wu:fc17e06, Transmembrane protein 263-B-like, Danio rerio

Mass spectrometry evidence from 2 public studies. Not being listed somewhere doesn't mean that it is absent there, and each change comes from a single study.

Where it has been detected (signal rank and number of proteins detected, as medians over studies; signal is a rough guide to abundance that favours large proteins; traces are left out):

* PAC2 cells | no. 2000 of 6400 (1 study)
* larval trunk | no. 2400 of 6800 (1 study)

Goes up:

* zebrafish PAC2 embryonic cell line cultured cells | day 28 (late stationary phase) vs day 4 (early exponential phase) | 3-fold (n=3)
* zebrafish PAC2 embryonic cell line cultured cells | day 18 (early stationary phase) vs day 7 (mid-exponential phase) | 2.8-fold (n=3)